EEF2K (Eukaryotic elongation factor 2 kinase) in Sus scrofa

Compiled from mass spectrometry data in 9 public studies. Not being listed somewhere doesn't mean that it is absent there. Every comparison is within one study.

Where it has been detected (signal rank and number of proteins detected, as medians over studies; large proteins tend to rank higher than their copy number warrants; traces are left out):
- fermented sausage (Sus scrofa with Lactococcus lactis)	#1000 of 1900 (1 study)
- liver	#1800 of 5600 (1 study)
- left ventricle	#2000 of 5000 (1 study)
- anterior pituitary cells	#2400 of 6400 (1 study)
- left atrium	#2100 of 5200 (1 study)
- skeletal muscle	#1600 of 3000 (1 study)
- right atrium	#2300 of 5200 (1 study)
- right ventricle	#2300 of 5000 (1 study)
- pancreas	#3300 of 6000 (1 study)
- longissimus dorsi muscle	#3300 of 5100 (1 study)
- pancreatic ductal organoids	#4400 of 8300 (1 study)
- pituitary gland	#4300 of 6400 (1 study)

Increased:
- 6 months vs 0 months old, large-body Lijiang pigs [longissimus dorsi muscle of large-body Lijiang pigs]: 3.3-fold (n=3)
- 6 months vs 0 months old, small-body Lijiang pigs [longissimus dorsi muscle of small-body Lijiang pigs]: 2.2-fold (n=3)